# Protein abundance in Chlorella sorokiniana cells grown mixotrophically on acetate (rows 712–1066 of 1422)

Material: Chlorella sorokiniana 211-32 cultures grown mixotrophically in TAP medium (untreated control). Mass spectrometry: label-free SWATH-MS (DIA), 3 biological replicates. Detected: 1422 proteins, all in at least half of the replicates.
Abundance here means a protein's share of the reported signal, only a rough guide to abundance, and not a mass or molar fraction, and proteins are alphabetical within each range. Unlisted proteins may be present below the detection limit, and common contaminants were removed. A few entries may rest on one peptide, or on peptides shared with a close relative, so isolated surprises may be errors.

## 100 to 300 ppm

| gene name | accession | protein |
| --- | --- | --- |
| C2E21_0008 | A0A2P6U5E9 | ATP-dependent Clp protease proteolytic subunit |
| C2E21_0083 | A0A2P6U5A3 | Tryptophan--tRNA cytoplasmic |
| C2E21_0110 | A0A2P6U539 | Glucose-6-phosphate 1-epimerase |
| C2E21_0179 | A0A2P6U3Y0 | TBC1 domain family member 2A |
| C2E21_0253 | A0A2P6U5L1 | 40S ribosomal S28 |
| C2E21_0277 | A0A2P6U4W9 | Pkinase-domain-containing |
| C2E21_0394 | A0A2P6U4E5 | Mitochondrial sodium hydrogen exchanger 9B2 |
| C2E21_0465 | A0A2P6U4T6 | DNA polymerase V |
| C2E21_0492 | A0A2P6U531 | Serine arginine-rich splicing factor SR34A-like isoform X1 |
| C2E21_0519 | A0A2P6U418 | Glutamyl chloroplastic |
| C2E21_0545 | A0A2P6U4B8 | Morn repeat 1 (Nucleomorph) |
| C2E21_0682 | A0A2P6U5E0 | ARM repeat-containing isoform A |
| C2E21_0831 | A0A2P6U1T8 | Methionine synthase reductase |
| C2E21_1160 | A0A2P6U398 | Alba DNA RNA-binding |
| C2E21_1199 | A0A2P6U312 | DNA damage-binding 1 |
| C2E21_1275 | A0A2P6U3G6 | DUF3531 domain-containing |
| C2E21_1328 | A0A2P6U1T0 | Glyoxylate succinic semialdehyde reductase chloroplastic |
| C2E21_1349 | A0A2P6U0R4 | Nuclear-pore anchor-like |
| C2E21_1352 | A0A2P6U152 | UspA domain-containing protein |
| C2E21_1383 | A0A2P6U0Z5 | CCR4-NOT transcription complex subunit 1 isoform X2 |
| C2E21_1451 | A0A2P6U0L4 | Uncharacterized protein |
| C2E21_1474 | A0A2P6U0U8 | Sterol 14 desaturase |
| C2E21_1477 | A0A2P6TZW3 | Uncharacterized protein |
| C2E21_1478 | A0A2P6U0G3 | 26S proteasome non-ATPase regulatory subunit 7 |
| C2E21_1479 | A0A2P6U086 | Ultraviolet-B receptor UVR8-like isoform X2 |
| C2E21_1680 | A0A2P6U0L1 | Transcription elongation factor SPT5-like protein 1 |
| C2E21_1713 | A0A2P6U0Z3 | EF-hand domain-containing 1 |
| C2E21_1759 | A0A2P6TZR7 | Chloroplast stem-loop-binding |
| C2E21_1774 | A0A2P6U0J5 | T-complex 1 subunit eta |
| C2E21_1801 | A0A2P6U0D4 | Developmentally-regulated G-2 |
| C2E21_1911 | A0A2P6U0N3 | Pyruvate kinase |
| C2E21_1915 | A0A2P6U119 | Polysaccharide deacetylase |
| C2E21_1993 | A0A2P6U1B5 | Proline iminopeptidase |
| C2E21_2027 | A0A2P6TYH1 | Glycerol-3-phosphate dehydrogenase |
| C2E21_2373 | A0A2P6TYU6 | Small nuclear ribonucleoprotein Sm D3 |
| C2E21_2633 | A0A2P6TYP8 | Serine arginine-rich splicing factor RSZ21-like isoform X1 |
| C2E21_2688 | A0A2P6TXN3 | DEAD-box ATP-dependent RNA helicase 38 |
| C2E21_2718 | A0A2P6TW23 | 3-hydroxybutyrate dehydrogenase |
| C2E21_2821 | A0A2P6TWR7 | DNA (cytosine-5)-methyltransferase |
| C2E21_2882 | A0A2P6TWI2 | 1-(5-phosphoribosyl)-5-[(5-phosphoribosylamino)methylideneamino] imidazole-4-carboxamide isomerase, chloroplastic |
| C2E21_2910 | A0A2P6TWL1 | Branched-chain-amino-acid aminotransferase |
| C2E21_2940 | A0A2P6TWY2 | Adenylate kinase |
| C2E21_3256 | A0A2P6TWB4 | AP-1 complex subunit gamma-2-like isoform X1 |
| C2E21_3285 | A0A2P6TWC1 | Diaminohydroxyphosphoribosylaminopyrimidine deaminase |
| C2E21_3297 | A0A2P6TU56 | Inosine triphosphate pyrophosphatase |
| C2E21_3359 | A0A2P6TUT3 | Spindle assembly abnormal 6-like protein |
| C2E21_3430 | A0A2P6TVE5 | Mg-protoporphyrin IX chelatase |
| C2E21_3447 | A0A2P6TUB3 | Thioredoxin |
| C2E21_3626 | A0A2P6TUM3 | Aspartate--tRNA ligase |
| C2E21_3684 | A0A2P6TU45 | Peptidylprolyl isomerase |
| C2E21_3688 | A0A2P6TUZ5 | T-complex 1 subunit beta |
| C2E21_3760 | A0A2P6TUY6 | RuvB-like helicase |
| C2E21_3767 | A0A2P6TUE8 | Zinc-peroxisomal |
| C2E21_3772 | A0A2P6TVD1 | Peptidylprolyl isomerase |
| C2E21_3776 | A0A2P6TTA2 | Cysteine desulfurase |
| C2E21_3854 | A0A2P6TT90 | Transportin-3 isoform X1 |
| C2E21_3910 | A0A2P6TTY5 | 50S ribosomal L3-chloroplastic |
| C2E21_3954 | A0A2P6TT26 | Prefoldin subunit 2 |
| C2E21_3957 | A0A2P6TT03 | Phosphoacetylglucosamine mutase |
| C2E21_4135 | A0A2P6TTJ3 | S-formylglutathione hydrolase |
| C2E21_4196 | A0A2P6TSE9 | HAD family hydrolase |
| C2E21_4204 | A0A2P6TSG0 | Histone deacetylase |
| C2E21_4208 | A0A2P6TTM9 | PITH domain-containing 1 |
| C2E21_4266 | A0A2P6TTV9 | Ankyrin repeat domain-containing 2 |
| C2E21_4448 | A0A2P6TQX9 | Glycine-tRNA ligase chloroplastic mitochondrial |
| C2E21_4472 | A0A2P6TRP3 | Thioredoxin reductase |
| C2E21_4488 | A0A2P6TR02 | Uridylate kinase isoform B |
| C2E21_4575 | A0A2P6TQT8 | Tryptophan synthase alpha chain |
| C2E21_4745 | A0A2P6TS39 | La-related 1A isoform X1 |
| C2E21_4766 | A0A2P6TRE1 | Methyltransferase type 11 |
| C2E21_4775 | A0A2P6TRA9 | Phosphatase chloroplastic |
| C2E21_4776 | A0A2P6TS03 | Pentapeptide repeat family |
| C2E21_4861 | A0A2P6TS12 | Arginine N-methyltransferase |
| C2E21_4947 | A0A2P6TQF5 | Thioredoxin chloroplastic |
| C2E21_4984 | A0A2P6TQM2 | 60S ribosomal L37a |
| C2E21_5046 | A0A2P6TPS0 | Cystathionine beta-lyase |
| C2E21_5217 | A0A2P6TQN7 | Aspartate aminotransferase |
| C2E21_5232 | A0A2P6TQH3 | T-complex protein 1 subunit delta |
| C2E21_5305 | A0A2P6TQD2 | ATPase ASNA1-like protein 2-like |
| C2E21_5467 | A0A2P6TNE6 | Translational activator GCN1 isoform A |
| C2E21_5468 | A0A2P6TN70 | Small nuclear ribonucleoprotein Sm D2 |
| C2E21_5532 | A0A2P6TNK7 | TCP-1 cpn60 chaperonin family |
| C2E21_5740 | A0A2P6TMU8 | D-amino-acid chloroplastic-like isoform B |
| C2E21_5912 | A0A2P6TMZ5 | 2-hydroxyacyl-lyase isoform B |
| C2E21_6132 | A0A2P6TL67 | Methionyl-tRNA synthetase |
| C2E21_6134 | A0A2P6TKR8 | Proteasome subunit alpha type |
| C2E21_6264 | A0A2P6TKP3 | PsbP chloroplastic |
| C2E21_6276 | A0A2P6TKY5 | Tyrosine--tRNA ligase cytoplasmic |
| C2E21_6365 | A0A2P6TLH8 | Glycine-rich RNA-binding RZ1C |
| C2E21_6368 | A0A2P6TKW1 | Cysteine synthase |
| C2E21_6521 | A0A2P6TKE3 | Putative Xaa-Pro aminopeptidase P |
| C2E21_6620 | A0A2P6TK83 | Guanosine nucleotide diphosphate dissociation inhibitor |
| C2E21_6632 | A0A2P6TK64 | Duf803 domain membrane |
| C2E21_6738 | A0A2P6TJW1 | Ribose-phosphate pyrophosphokinase |
| C2E21_6971 | A0A2P6TIQ0 | Triosephosphate chloroplastic |
| C2E21_7021 | A0A2P6TIT5 | Cold shock domain-containing E1 |
| C2E21_7115 | A0A2P6TIX6 | Transport SEC13-like protein B isoform B |
| C2E21_7209 | A0A2P6THT9 | Amine oxidase isoform A |
| C2E21_7243 | A0A2P6TIB8 | RUB1-conjugating enzyme E2 |
| C2E21_7420 | A0A2P6THM6 | Pyridoxamine 5-phosphate oxidase family isoform 1 |
| C2E21_7475 | A0A2P6TI27 | Kinesin K39 |
| C2E21_7485 | A0A2P6TI18 | Peptidase M20 |
| C2E21_7523 | A0A2P6THB5 | Hydroxyethylthiazole kinase |
| C2E21_7586 | A0A2P6THC9 | Rhodanese-like domain-containing chloroplastic |
| C2E21_7595 | A0A2P6TGW6 | WD repeat-containing 61 |
| C2E21_7617 | A0A2P6TH16 | Thiosulfate sulfurtransferase chloroplastic isoform X2 |
| C2E21_7676 | A0A2P6TH79 | Epidermal growth factor receptor substrate 15 |
| C2E21_7753 | A0A2P6TGG4 | 5-methylthioadenosine S-adenosylhomocysteine nucleosidase 2 |
| C2E21_7865 | A0A2P6TGL5 | Inosine-5'-monophosphate dehydrogenase |
| C2E21_7990 | A0A2P6TFY5 | Valyl-tRNA synthetase |
| C2E21_8157 | A0A2P6TFJ9 | Phosphonate metabolism |
| C2E21_8239 | A0A2P6TF43 | Uncharacterized protein |
| C2E21_8249 | A0A2P6TF39 | Phosphomethylpyrimidine chloroplastic isoform X1 |
| C2E21_8315 | A0A2P6TEU2 | Peroxisome biogenesis 16 |
| C2E21_8338 | A0A2P6TFC6 | Plant MCA23-20 |
| C2E21_8416 | A0A2P6TEJ5 | Glutamate--cysteine chloroplastic isoform B |
| C2E21_8492 | A0A2P6TEI8 | Cytochrome c oxidase subunit 6B |
| C2E21_8516 | A0A2P6TES6 | Serine threonine-kinase receptor R831 |
| C2E21_8559 | A0A2P6TDR1 | Lytic transglycosylase |
| C2E21_8646 | A0A2P6TDT5 | Amine oxidase |
| C2E21_8756 | A0A2P6TDF0 | Low molecular mass early light-induced |
| C2E21_8770 | A0A2P6TDP8 | Flagellar outer dynein arm heavy chain beta |
| C2E21_8936 | A0A2P6TCW8 | Ribonuclease P subunit p25 |
| C2E21_8953 | A0A2P6TCW4 | Chloroplastic isoform X1 |
| C2E21_8962 | A0A2P6TCY5 | Acyl--binding domain-containing 4 |
| C2E21_8986 | A0A2P6TCX9 | FK506-binding protein |
| C2E21_9152 | A0A2P6TCB0 | Cytochrome c peroxidase |
| C2E21_9192 | A0A2P6TCB6 | Endoglucanase |
| C2E21_9232 | A0A2P6TC88 | Monothiol glutaredoxin-mitochondrial-like |
| C2E21_9383 | A0A2P6TBF2 | Uncharacterized protein |
| C2E21_9487 | A0A2P6TBB3 | Phosphoribosylformylglycinamidine cyclo-ligase |
| GATB | A0A2P6TBP4 | Glutamyl-tRNA(Gln) amidotransferase subunit B, chloroplastic/mitochondrial |

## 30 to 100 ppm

| symbol | protein id | name |
| --- | --- | --- |
| C2E21_0024 | A0A2P6U4D6 | DEK-like isoform X2 isoform A |
| C2E21_0102 | A0A2P6U430 | Cell division cycle and apoptosis regulator 1 |
| C2E21_0131 | A0A2P6U578 | TIC 22-chloroplastic |
| C2E21_0167 | A0A2P6U4S6 | Photosystem I reaction center subunit IV |
| C2E21_0176 | A0A2P6U4I7 | Putative transaldolase |
| C2E21_0187 | A0A2P6U473 | 3 (2),5-bisphosphate nucleotidase |
| C2E21_0198 | A0A2P6U4N4 | Vacuolar sorting-associated 18-like protein |
| C2E21_0275 | A0A2P6U4N5 | Ubiquitin-like modifier-activating enzyme 5 |
| C2E21_0313 | A0A2P6U561 | Pleckstrin y domain-containing 1 |
| C2E21_0359 | A0A2P6U4W7 | Left border a |
| C2E21_0372 | A0A2P6U4D0 | Chlorophyll a-b binding protein, chloroplastic |
| C2E21_0405 | A0A2P6U4D4 | Lytic transglycosylase |
| C2E21_0420 | A0A2P6U479 | ATP-binding cassette |
| C2E21_0421 | A0A2P6U4P5 | Casein kinase I isoform delta |
| C2E21_0428 | A0A2P6U517 | Anaphase-promoting complex subunit 8-like |
| C2E21_0455 | A0A2P6U4S0 | Arginine deiminase isoform A |
| C2E21_0460 | A0A2P6U3W2 | Ubiquitinyl hydrolase 1 |
| C2E21_0495 | A0A2P6U423 | Serine threonine-kinase dyrk2 |
| C2E21_0502 | A0A2P6U5D8 | Deoxyuridine 5-triphosphate nucleotidohydrolase |
| C2E21_0538 | A0A2P6U3V9 | Plant specific cyclin dependent kinase |
| C2E21_0553 | A0A2P6U3X8 | Uncharacterized protein |
| C2E21_0576 | A0A2P6U440 | SAP domain-containing protein |
| C2E21_0777 | A0A2P6U325 | Single-stranded-DNA-specific exonuclease |
| C2E21_0794 | A0A2P6U308 | Translation initiation factor eIF-2B subunit gamma |
| C2E21_0838 | A0A2P6U1P8 | Folate gamma-glutamyl hydrolase |
| C2E21_0841 | A0A2P6U220 | Riboflavin kinase isoform B |
| C2E21_0847 | A0A2P6U1S4 | Acyl-coenzyme A thioesterase THEM4 |
| C2E21_0852 | A0A2P6U1Q0 | Nascent polypeptide-associated complex subunit beta |
| C2E21_0876 | A0A2P6U3H9 | 2-isopropylmalate synthase isoform B |
| C2E21_0886 | A0A2P6U248 | Metalloendopeptidase family-saccharolysin & thimet oligopeptidase (ISS) |
| C2E21_0904 | A0A2P6U2S9 | ATPase ASNA1-like protein |
| C2E21_0931 | A0A2P6U2Y1 | DNA repair RAD51-like protein 3 isoform X1 |
| C2E21_1127 | A0A2P6U3D0 | Pyridoxine biosynthesis isoform B |
| C2E21_1140 | A0A2P6U1P2 | Serine--glyoxylate aminotransferase isoform A |
| C2E21_1150 | A0A2P6U2Z7 | Putative pre-mRNA-splicing factor ATP-dependent RNA helicase |
| C2E21_1159 | A0A2P6U3A8 | Rubisco activase |
| C2E21_1171 | A0A2P6U2Z4 | Ycf3-interacting chloroplastic isoform X1 |
| C2E21_1195 | A0A2P6U293 | 30S ribosomal S1 isoform B |
| C2E21_1253 | A0A2P6U3H8 | FAD-binding FR-type domain-containing protein |
| C2E21_1282 | A0A2P6U2X6 | ABC transporter E family member 2 |
| C2E21_1320 | A0A2P6U346 | Glutamyl-tRNA reductase |
| C2E21_1330 | A0A2P6U0N4 | FACT complex subunit SPT16-like |
| C2E21_1338 | A0A2P6U0Y9 | Isoamylase chloroplastic |
| C2E21_1346 | A0A2P6TZK0 | Prolyl endopeptidase |
| C2E21_1353 | A0A2P6U065 | Suppressor of mec-8 and unc-52-like protein 1 |
| C2E21_1361 | A0A2P6U024 | Dihydrolipoyl dehydrogenase |
| C2E21_1473 | A0A2P6TZS8 | DJ-1 family |
| C2E21_1515 | A0A2P6U199 | Rieske [2Fe-2S] |
| C2E21_1519 | A0A2P6U058 | Cyanocobalamin reductase (cyanide-eliminating) |
| C2E21_1532 | A0A2P6U0B0 | Acyl-coenzyme A oxidase peroxisomal |
| C2E21_1552 | A0A2P6U186 | Tetratricopeptide repeat |
| C2E21_1569 | A0A2P6U143 | R3H domain-containing protein |
| C2E21_1575 | A0A2P6TZZ8 | PKHD-type hydroxylase ofd1 |
| C2E21_1602 | A0A2P6TZJ5 | NAD(P)-dependent oxidoreductase |
| C2E21_1643 | A0A2P6TZU8 | SNW SKI-interacting-like |
| C2E21_1664 | A0A2P6U0A1 | Acyl-coenzyme A oxidase peroxisomal isoform B |
| C2E21_1795 | A0A2P6U0E4 | Coproporphyrinogen III oxidase |
| C2E21_1813 | A0A2P6TZG8 | Rhodanese domain-containing protein |
| C2E21_2031 | A0A2P6TZA7 | Flavin oxidoreductase |
| C2E21_2186 | A0A2P6TYE4 | Histidine biosynthesis bifunctional chloroplastic |
| C2E21_2192 | A0A2P6TXU9 | Rubisco small subunit N-methyltransferase |
| C2E21_2253 | A0A2P6TXH6 | Alpha beta hydrolase family |
| C2E21_2450 | A0A2P6TYL6 | Galactokinase |
| C2E21_2509 | A0A2P6TXZ2 | Eukaryotic translation initiation factor 5B |
| C2E21_2629 | A0A2P6TYA5 | Aldo keto reductase |
| C2E21_2646 | A0A2P6TXX8 | 50S ribosomal L22 |
| C2E21_2647 | A0A2P6TXI8 | ATP-dependent Clp protease proteolytic subunit |
| C2E21_2691 | A0A2P6TYT6 | Aminoacyl-histidine dipeptidase |
| C2E21_2792 | A0A2P6TX76 | Alpha-L-arabinofuranosidase 1 isoform A |
| C2E21_2862 | A0A2P6TX13 | Ubiquitin-fold modifier-conjugating enzyme 1 |
| C2E21_2898 | A0A2P6TWU3 | Uridine kinase |
| C2E21_2927 | A0A2P6TVP5 | NEDD8-activating enzyme E1 regulatory subunit |
| C2E21_3008 | A0A2P6TW04 | NAD(P)-binding domain |
| C2E21_3022 | A0A2P6TVP1 | Aspartate aminotransferase |
| C2E21_3025 | A0A2P6TW49 | NADH dehydrogenase [ubiquinone] iron-sulfur mitochondrial-like |
| C2E21_3117 | A0A2P6TWT6 | Serine threonine-phosphatase 2A activator |
| C2E21_3154 | A0A2P6TXB8 | Autotransporter-associated beta strand repeat |
| C2E21_3158 | A0A2P6TWL0 | Guanylate-binding 4-like |
| C2E21_3205 | A0A2P6TWG5 | Rab8-family small GTPase |
| C2E21_3276 | A0A2P6TX82 | Intron-binding aquarius |
| C2E21_3358 | A0A2P6TUG1 | Serine-threonine kinase receptor-associated-like |
| C2E21_3484 | A0A2P6TUQ4 | 4-alpha-glucanotransferase |
| C2E21_3685 | A0A2P6TU97 | Patatin |
| C2E21_3712 | A0A2P6TUB1 | 3-oxoacyl-[acyl-carrier] synthase chloroplastic isoform A |
| C2E21_3726 | A0A2P6TUN7 | Zinc finger transcription factor |
| C2E21_3758 | A0A2P6TU18 | Peptide methionine sulfoxide reductase |
| C2E21_3782 | A0A2P6TSN3 | Chloroplast |
| C2E21_3798 | A0A2P6TST2 | Beta-hydroxyacyl-ACP dehydratase |
| C2E21_3832 | A0A2P6TSW9 | Peroxiredoxin-like 2A |
| C2E21_3861 | A0A2P6TU00 | Metallo-hydrolase oxidoreductase |
| C2E21_3863 | A0A2P6TT61 | Reticulon-like protein |
| C2E21_3880 | A0A2P6TSP1 | Pre-mRNA-splicing factor SYF1 |
| C2E21_3881 | A0A2P6TSY0 | Uncharacterized protein |
| C2E21_3901 | A0A2P6TTX9 | 30S ribosomal chloroplastic |
| C2E21_3955 | A0A2P6TTU2 | Prolyl-tRNA synthetase |
| C2E21_4046 | A0A2P6TTS1 | RETICULATA-RELATED chloroplastic-like |
| C2E21_4049 | A0A2P6TSF6 | DNA-directed RNA polymerase subunit |
| C2E21_4050 | A0A2P6TTI3 | Tropinone reductase |
| C2E21_4112 | A0A2P6TTQ0 | Universal stress |
| C2E21_4142 | A0A2P6TSS6 | Pigment defective |
| C2E21_4211 | A0A2P6TSB1 | Saccharopine dehydrogenase isoform B |
| C2E21_4212 | A0A2P6TT80 | Methionyl-tRNA synthetase |
| C2E21_4229 | A0A2P6TTZ3 | Lipocalin-like domain |
| C2E21_4240 | A0A2P6TSR4 | Pyruvate formate-lyase 1-activating enzyme |
| C2E21_4259 | A0A2P6TSN5 | Uncharacterized protein |
| C2E21_4334 | A0A2P6TSR5 | N-alpha-acetyltransferase auxiliary subunit |
| C2E21_4348 | A0A2P6TTL7 | Glutamate decarboxylase |
| C2E21_4387 | A0A2P6TSD9 | Putative plastid-lipid-associated chloroplastic |
| C2E21_4427 | A0A2P6TS56 | Putative prolyl 4-hydroxylase 4 |
| C2E21_4460 | A0A2P6TRB3 | 26S protease regulatory subunit 7 |
| C2E21_4462 | A0A2P6TRG1 | Serine carboxypeptidase-like 25 |
| C2E21_4607 | A0A2P6TRJ2 | Adenine nucleotide alpha hydrolase |
| C2E21_4611 | A0A2P6TRZ0 | Calcium-dependent kinase 1 |
| C2E21_4693 | A0A2P6TRY3 | Cytochrome b5 |
| C2E21_4802 | A0A2P6TRR8 | AAA+-type ATPase (ISS) |
| C2E21_4844 | A0A2P6TR66 | GDP-L-galactose phosphorylase 1 |
| C2E21_4858 | A0A2P6TRC1 | Biotin carboxyl carrier protein of acetyl-CoA carboxylase |
| C2E21_4873 | A0A2P6TQG5 | 1,2-dihydroxy-3-keto-5-methylthiopentene dioxygenase |
| C2E21_4886 | A0A2P6TPW4 | tRNA-splicing ligase RtcB homolog |
| C2E21_4963 | A0A2P6TPE2 | 60S ribosomal L23 |
| C2E21_4974 | A0A2P6TQD1 | STABILIZED1 |
| C2E21_5034 | A0A2P6TQD8 | NADH dehydrogenase [ubiquinone] flavo mitochondrial |
| C2E21_5066 | A0A2P6TQF0 | GTP-binding SAR1A-like |
| C2E21_5318 | A0A2P6TNZ1 | ARM repeat-containing |
| C2E21_5366 | A0A2P6TNT3 | 26S protease regulatory subunit 6B-like protein |
| C2E21_5393 | A0A2P6TNN5 | Oligouridylate-binding 1-like |
| C2E21_5427 | A0A2P6TNB2 | RAN GTPase-activating 1 |
| C2E21_5520 | A0A2P6TNK1 | JmjC domain-containing protein |
| C2E21_5582 | A0A2P6TN64 | Ase inhibitor I4 serpin isoform B |
| C2E21_5612 | A0A2P6TN77 | Chloride channel protein |
| C2E21_5619 | A0A2P6TP88 | Homoserine dehydrogenase |
| C2E21_5647 | A0A2P6TNH5 | Aminoacrylate hydrolase |
| C2E21_5677 | A0A2P6TPA1 | Adenylate kinase |
| C2E21_5752 | A0A2P6TMI5 | Proteasome endopeptidase complex |
| C2E21_5761 | A0A2P6TMI2 | Chlorophyll a-b binding protein, chloroplastic |
| C2E21_5832 | A0A2P6TN14 | 40S ribosomal protein S12 |
| C2E21_5911 | A0A2P6TN37 | Periaxin isoform X1 |
| C2E21_5943 | A0A2P6TM81 | Glutamyl-tRNA synthetase isoform A |
| C2E21_6005 | A0A2P6TMP8 | Ubiquitin domain containing |
| C2E21_6097 | A0A2P6TN29 | Uncharacterized protein |
| C2E21_6176 | A0A2P6TLW1 | SEC1 family transport SLY1 |
| C2E21_6198 | A0A2P6TLF9 | Tyrosine decarboxylase 1-like |
| C2E21_6224 | A0A2P6TLK4 | Peptidase M16 |
| C2E21_6244 | A0A2P6TLS6 | NifU mitochondrial |
| C2E21_6392 | A0A2P6TKZ4 | 30S ribosomal S5 |
| C2E21_6393 | A0A2P6TLT3 | V-type proton ATPase subunit G |
| C2E21_6452 | A0A2P6TLV8 | Transcription factor BIM2-like isoform X2 |
| C2E21_6589 | A0A2P6TJN9 | Adrenodoxin reductase |
| C2E21_6745 | A0A2P6TK15 | Pre-mRNA-splicing factor SPF27-like protein isoform A |
| C2E21_6778 | A0A2P6TJZ8 | Translational inhibitor |
| C2E21_6786 | A0A2P6TJU8 | Vacuolar sorting-associated 4-like |
| C2E21_6910 | A0A2P6TII9 | Tripeptidyl-peptidase 2 isoform A |
| C2E21_6975 | A0A2P6TIH7 | Indole-3-glycerol phosphate synthase |
| C2E21_7016 | A0A2P6TIP8 | Methionyl-tRNA synthetase |
| C2E21_7067 | A0A2P6TJ00 | Obg-like ATPase 1 |
| C2E21_7092 | A0A2P6TJB1 | SKP1-like protein |
| C2E21_7095 | A0A2P6TIZ4 | 4-hydroxy-tetrahydrodipicolinate reductase chloroplastic |
| C2E21_7113 | A0A2P6TIS6 | Cytochrome c1-heme mitochondrial |
| C2E21_7119 | A0A2P6TJ97 | Sucrose-phosphatase 2 |
| C2E21_7162 | A0A2P6TJ84 | Soluble starch synthase chloroplastic amyloplastic isoform B |
| C2E21_7181 | A0A2P6TIE8 | 50S ribosomal chloroplastic |
| C2E21_7223 | A0A2P6TIB4 | Cell surface |
| C2E21_7233 | A0A2P6TIF0 | Transport SEC31-like protein B isoform A |
| C2E21_7294 | A0A2P6TI96 | Carboxyl-terminal-processing peptidase chloroplastic isoform X1 |
| C2E21_7322 | A0A2P6TIB1 | Adenine nucleotide alpha hydrolase |
| C2E21_7371 | A0A2P6TI81 | 3-dehydroquinate synthase-like protein isoform X1 isoform A |
| C2E21_7407 | A0A2P6TI89 | Xylulokinase |
| C2E21_7451 | A0A2P6THX2 | Pre-mRNA-splicing factor SLU7 |
| C2E21_7496 | A0A2P6TH23 | Helicase sen1 isoform B |
| C2E21_7522 | A0A2P6THD7 | Family transcriptional regulator |
| C2E21_7579 | A0A2P6TH90 | Starch synthase, chloroplastic/amyloplastic |
| C2E21_7585 | A0A2P6THI1 | Uncharacterized protein |
| C2E21_7698 | A0A2P6TH80 | Low-CO2 inducible |
| C2E21_7768 | A0A2P6TG73 | Phosphoglycolate phosphatase |
| C2E21_7868 | A0A2P6TGP0 | Queuosine salvage protein |
| C2E21_7923 | A0A2P6TG93 | Carotene isomerase |
| C2E21_7958 | A0A2P6TFW6 | FMN-binding split barrel isoform A |
| C2E21_7992 | A0A2P6TG47 | 6,7-dimethyl-8-ribityllumazine synthase |
| C2E21_8004 | A0A2P6TFE6 | tRNA (Cytosine(34)-C(5))-methyltransferase |
| C2E21_8040 | A0A2P6TFR8 | Calmodulin |
| C2E21_8049 | A0A2P6TFV7 | Riboflavin synthase subunit alpha |
| C2E21_8086 | A0A2P6TFT9 | Short-chain dehydrogenase |
| C2E21_8109 | A0A2P6TFY6 | TNA1 High affinity nicotinic acid plasma membrane permease |
| C2E21_8145 | A0A2P6TFI6 | Ribosomal S5 Elongation factor G III V family |
| C2E21_8264 | A0A2P6TF86 | Cyclomaltodextrin glucanotransferase-like isoform X2 |
| C2E21_8288 | A0A2P6TET6 | Iron-sulfur cluster assembly |
| C2E21_8292 | A0A2P6TF27 | Glucose-6-phosphate 1-epimerase |
| C2E21_8359 | A0A2P6TFB2 | Putative aarF domain-containing kinase chloroplastic isoform A |
| C2E21_8445 | A0A2P6TES7 | V-type proton ATPase subunit D-like isoform B |
| C2E21_8507 | A0A2P6TEI9 | Exportin 1 |
| C2E21_8565 | A0A2P6TE26 | Cullin-1 |
| C2E21_8594 | A0A2P6TDW9 | 50S ribosomal chloroplastic |
| C2E21_8680 | A0A2P6TE52 | Calcium-dependent kinase 26-like |
| C2E21_8699 | A0A2P6TDW5 | Biotin synthase |
| C2E21_8730 | A0A2P6TDC1 | 26S proteasome non-ATPase regulatory subunit 11-like protein |
| C2E21_8759 | A0A2P6TDK5 | WD repeat-containing 70 |
| C2E21_8765 | A0A2P6TDC2 | Proteasome endopeptidase complex |
| C2E21_8766 | A0A2P6TDI7 | 50S ribosomal chloroplastic |
| C2E21_8774 | A0A2P6TDN3 | Pleiotropic regulatory locus 1 |
| C2E21_8867 | A0A2P6TDN2 | Glutaredoxin-like protein |
| C2E21_8902 | A0A2P6TD41 | Methyl--binding domain-containing 9 |
| C2E21_8912 | A0A2P6TD39 | Zinc metalloprotease zmpC |
| C2E21_9000 | A0A2P6TD15 | RNA RNP complex-1-interacting phosphatase |
| C2E21_9044 | A0A2P6TCG4 | Heat shock 90C isoform C |
| C2E21_9050 | A0A2P6TCS1 | Methylcrotonoyl-carboxylase |
| C2E21_9097 | A0A2P6TCK5 | UBX domain-containing 2 isoform X1 |
| C2E21_9100 | A0A2P6TCQ0 | Thioredoxin Clot |
| C2E21_9130 | A0A2P6TC58 | Uncharacterized protein |
| C2E21_9134 | A0A2P6TCB2 | Alpha beta-hydrolase isoform A |
| C2E21_9241 | A0A2P6TC65 | Putative glucan 1,3-alpha-glucosidase |
| C2E21_9272 | A0A2P6TBW7 | Nitrate reductase |
| C2E21_9320 | A0A2P6TBZ4 | Nucleoside diphosphate kinase |
| C2E21_9338 | A0A2P6TBT4 | Lysine--trna ligase |
| C2E21_9341 | A0A2P6TBZ5 | Glucosamine 6-phosphate N-acetyltransferase |
| C2E21_9386 | A0A2P6TBF6 | Putative ubiquitin conjugation factor E4 |
| C2E21_9402 | A0A2P6TBG8 | Kinesin K39 isoform A |
| C2E21_9408 | A0A2P6TBJ3 | ATP-dependent DNA helicase Q-like 3 |
| C2E21_9447 | A0A2P6TB93 | T-complex 1 subunit alpha |
| C2E21_9476 | A0A2P6TB88 | Tyrosine-kinase isoform SRK1 |
| C2E21_9486 | A0A2P6TBB1 | Myosin heavy class XI isoform A |
| C2E21_9492 | A0A2P6TB92 | Adenine guanine permease AZG1 |
| COQ5 | A0A2P6TMP0 | 2-methoxy-6-polyprenyl-1,4-benzoquinol methylase, mitochondrial |
| EIF6 | A0A2P6TPF0 | Eukaryotic translation initiation factor 6 |